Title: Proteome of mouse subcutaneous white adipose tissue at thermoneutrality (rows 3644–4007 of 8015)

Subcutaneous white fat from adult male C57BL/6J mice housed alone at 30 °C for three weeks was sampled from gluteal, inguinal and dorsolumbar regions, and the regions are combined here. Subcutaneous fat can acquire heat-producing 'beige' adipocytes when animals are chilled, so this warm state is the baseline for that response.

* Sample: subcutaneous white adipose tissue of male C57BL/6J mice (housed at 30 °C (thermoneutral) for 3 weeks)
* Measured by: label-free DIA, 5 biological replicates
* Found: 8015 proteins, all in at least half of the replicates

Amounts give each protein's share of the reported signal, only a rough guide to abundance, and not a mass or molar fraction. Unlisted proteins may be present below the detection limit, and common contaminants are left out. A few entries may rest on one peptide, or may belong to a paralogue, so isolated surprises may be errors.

gene,amount (ppm),found in
Abhd6,16,5/5
Tmem238,16,5/5
Mal2,16,5/5
Tsc22d3,16,5/5
Kyat1,16,5/5
Mtnd4,16,5/5
Dhfr,16,5/5
Selenot,16,5/5
Lactb,16,5/5
Nfia,16,5/5
Strn4,16,5/5
Cybc1,16,5/5
Cdk5,16,5/5
Vps33a,16,5/5
Sms,16,5/5
Tmcc3,16,5/5
Dip2b,16,5/5
Rab3il1,16,5/5
Slc9a1,16,5/5
Lsm14a,16,5/5
Tgoln1,16,5/5
Sf3a2,16,5/5
Plxnb3,16,5/5
Dst,16,5/5
Luc7l3,16,5/5
Bst1,16,5/5
Polr2e,16,5/5
Ctbp2,16,5/5
Hectd3,16,5/5
Agps,16,5/5
Plcg1,16,5/5
Rbms3/Rbms1,16,5/5
Epdr1,16,5/5
Vps51,16,5/5
Arhgap18,16,5/5
Ndufaf1,16,5/5
Ankrd44,16,5/5
Timm9,16,5/5
Ncoa5,16,5/5
Tjp2,16,5/5
Mrpl10,16,5/5
Apbb1ip,16,5/5
Pi4k2a,16,5/5
Wwox,16,5/5
F3,16,5/5
Carm1,16,5/5
Pla2g7,16,5/5
Xpnpep3,16,5/5
Trpm5,16,5/5
Igsf8,16,5/5
Larp1,16,5/5
Lhpp,16,5/5
Timm17b,16,5/5
Cyb5r2,16,5/5
Nop9,16,5/5
Uprt,16,5/5
Plod1,16,5/5
Myo1d,16,5/5
Dcakd,16,5/5
Hdhd3,16,5/5
Csnk2a2,16,5/5
Oas1a,16,5/5
Fbxo4,16,5/5
Supv3l1,16,5/5
Tmem19,16,5/5
Rilp,16,5/5
Mrps27,16,5/5
Sgpp1,16,5/5
Srsf4,16,5/5
Fam114a2,16,5/5
Mrpl18,16,5/5
Sec14l2,16,5/5
Polr2c,16,5/5
Ca13,16,5/5
Slc36a2,16,5/5
Ppp2r5c,16,5/5
Lcat,16,5/5
Tram1,16,5/5
Ifih1,16,5/5
Cmklr1,16,5/5
Cetn2,16,5/5
Ppil1,16,5/5
Vps16,16,5/5
Agfg2,16,5/5
Elac2,16,5/5
Stx5,16,5/5
Nfat5,16,5/5
Mrpl38,16,5/5
Smpd3,16,5/5
Usp47,16,5/5
Gak,16,5/5
Ilvbl,16,5/5
Rabgap1,16,5/5
Atg5,16,5/5
Dusp23,16,5/5
Alox5,16,5/5
Pecr,16,5/5
Ubr2,16,5/5
Akap1,16,5/5
Taok3,16,5/5
Glb1l2,16,5/5
Ablim3,16,5/5
Exosc3,16,5/5
Vps28,16,5/5
Rnf181,16,5/5
Snrpb2,16,5/5
Praf2,16,5/5
Fads3,16,5/5
Mybph,16,5/5
Rab3gap1,16,5/5
Tomm22,16,5/5
Timm22,16,5/5
Abi3,16,5/5
Pnpla8,16,5/5
Txlna,16,5/5
Dnajc19,16,5/5
Hspa14,16,5/5
Loxl1,16,5/5
Sec11c,16,5/5
Hikeshi,16,5/5
Scyl1,15,5/5
Slc16a7,15,5/5
Dpysl5,15,5/5
Jam3,15,5/5
Arl2,15,5/5
Cpsf2,15,5/5
Inpp5k,15,5/5
Wdr45,15,5/5
Tmem38a,15,3/5
Mtrex,15,5/5
Anxa8,15,5/5
Nup54,15,5/5
Ptgr1,15,5/5
Enpp3,15,5/5
Pdgfrb,15,5/5
Irf8,15,5/5
Gpam,15,5/5
Lsm1,15,5/5
Oxa1l,15,5/5
Igkv9-120,15,5/5
Clec2d,15,5/5
Litaf,15,5/5
Gnpat,15,5/5
Pxmp4,15,5/5
Erlin1,15,5/5
Bak1,15,5/5
Rps6kb1,15,5/5
Ppp4r3a,15,5/5
Pttg1ip,15,5/5
Wasl,15,5/5
Mmp2,15,5/5
Ppp4c,15,5/5
Mogat1,15,5/5
Rnmt,15,5/5
Alox15,15,5/5
Colq,15,5/5
Ap1s2,15,5/5
Ppfibp2/Ppfibp1,15,5/5
Clasp2,15,5/5
Pex16,15,5/5
Klhl40,15,5/5
Myo18a,15,5/5
Angptl2,15,5/5
Mrps23,15,5/5
Thyn1,15,5/5
Lemd2,15,5/5
Mrpl37,15,5/5
Hscb,15,5/5
Lnpk,15,5/5
Tor1aip2,15,5/5
Rab27b/Rab27a,15,5/5
Ube4b,15,5/5
Coq5,15,5/5
Slc25a51,15,5/5
Plekhf1,15,5/5
Rtf1,15,5/5
Golim4,15,5/5
Exog,15,5/5
Tgfbr3,15,5/5
Ccdc91,15,5/5
Mospd2,15,5/5
Bscl2,15,5/5
Camk1,15,5/5
Ift56,15,5/5
Fas,15,5/5
Ngly1,15,5/5
Ankle2,15,5/5
Lgalsl,15,5/5
Mrps22,15,5/5
Pkp4,15,5/5
Ptpn1,15,5/5
Rnps1,15,5/5
Akt1s1,15,5/5
Exosc5,15,5/5
Insr,15,5/5
Trappc2l,15,5/5
Tppp2/Tppp3,15,5/5
Chmp2b,15,5/5
Zbp1,15,5/5
Fhod1,15,5/5
U2surp,15,5/5
Pm20d2,15,5/5
Rnf213,15,5/5
Ap1s1,15,5/5
Coa7,15,5/5
Pqbp1,15,5/5
Fmnl2/Fmnl1,15,5/5
Stk38,15,5/5
Ngp,15,5/5
Nat2,15,5/5
Erbin,15,5/5
Rufy3,15,5/5
Eif2s3y,15,5/5
Alkbh3,15,5/5
Amacr,15,5/5
Trdn,15,4/5
Marco,15,5/5
Rbmx,15,5/5
Yy1,15,5/5
Eif1ax,15,5/5
Mpo/Epx,15,5/5
Fgf2,15,5/5
Trip6,15,5/5
Fcgr1,15,5/5
Eml4,15,5/5
Armc1,15,5/5
Ccr1,15,5/5
Tomm7,15,5/5
Ergic3,15,5/5
Jsrp1,15,4/5
Wdr26,15,5/5
Zap70/Syk,15,5/5
Ndufaf7,15,5/5
Srrm1,15,5/5
Trip12,15,5/5
Stam,15,5/5
Mocs2,15,5/5
Rasa4,15,5/5
Bdh1,15,5/5
Mfap1a/Mfap1b,15,5/5
Abcg2,15,5/5
Jup,15,5/5
Trappc9,15,5/5
Ptpmt1,15,5/5
Iglc2/Iglc3,15,5/5
Rab3gap2,15,5/5
Phyh,15,5/5
Znf706,15,5/5
Q9CYI0,15,5/5
Lrrfip2,15,5/5
Surf1,15,5/5
Mrps26,15,5/5
Washc5,15,5/5
Larp7,15,5/5
Dhodh,15,5/5
Elp1,15,5/5
Pfkfb1,15,5/5
Ylpm1,15,5/5
L1cam,15,5/5
Ptk2b,15,5/5
Ppil4,15,5/5
Itsn2,15,5/5
Clpb,14,5/5
Ccdc51,14,5/5
Fggy,14,5/5
Arhgap45,14,5/5
C1qtnf9,14,5/5
Htatsf1,14,5/5
Prpf38b,14,5/5
Elp2,14,5/5
Thoc6,14,5/5
Sdhaf4,14,3/5
Ccdc25,14,5/5
Tex264,14,5/5
Tor1a,14,5/5
Polr2d,14,5/5
Bloc1s1,14,5/5
Tmem160,14,5/5
Dnase2,14,5/5
Efl1,14,5/5
Fyco1,14,5/5
Dis3l2,14,5/5
Arxes1/Arxes2,14,5/5
Tlcd1,14,5/5
Plscr3,14,5/5
Ube2b,14,5/5
Nop10,14,5/5
Gsk3b,14,5/5
Dab2ip,14,5/5
Ppp2r2d,14,5/5
Mmab,14,5/5
Jcad,14,5/5
Lss,14,5/5
Clgn,14,5/5
Slc43a3,14,5/5
Cpsf3,14,5/5
Prmt5,14,5/5
Colec12,14,5/5
Erc1,14,5/5
Mvk,14,5/5
Tango2,14,5/5
Ncf4,14,5/5
Rab12,14,5/5
Trappc13,14,5/5
Sdf2,14,5/5
Nub1,14,5/5
Csnk1a1,14,5/5
Dcaf8,14,5/5
Tenm4,14,5/5
Dap3,14,5/5
Rdh11,14,5/5
Spryd7,14,5/5
Tut7,14,5/5
Farp1,14,5/5
Sil1,14,5/5
Degs1,14,5/5
Septin5,14,5/5
Sgk3/Sgk2,14,5/5
Rabgef1,14,5/5
Fam32a,14,5/5
Mrps16,14,5/5
Cul4a,14,5/5
Pdpr,14,5/5
Itpr1,14,5/5
Fxn,14,5/5
Alg2,14,5/5
Ube2o,14,5/5
Sin3a,14,5/5
Ncbp2,14,5/5
Bet1l,14,5/5
Cdk5rap3,14,5/5
Tapbpl,14,5/5
Galns,14,5/5
Ppox,14,5/5
Tbc1d5,14,5/5
Prkcb,14,5/5
Myo1f,14,5/5
Prrx1,14,5/5
Mrpl39,14,5/5
Coro2b,14,5/5
Paip2b,14,5/5
Smim20,14,5/5
Rnf31,14,5/5
Fam120c,14,5/5
Gatad2b,14,5/5
Mrpl58,14,5/5
C5ar1,14,5/5
Snapin,14,5/5
Impa2,14,5/5
Apaf1,14,5/5
Skint1,14,5/5
Sfxn5,14,5/5
Cul4b/Cul4a,14,5/5
Ccdc43,14,5/5
Ogfr,14,5/5
Krt7,14,5/5
Lrrc8a,14,5/5
Elovl6,14,5/5
Ckmt2,14,5/5
Lmf2,14,5/5
Exosc6,14,5/5
Kpna1,14,5/5
Ptp4a1,14,5/5
Sting1,14,5/5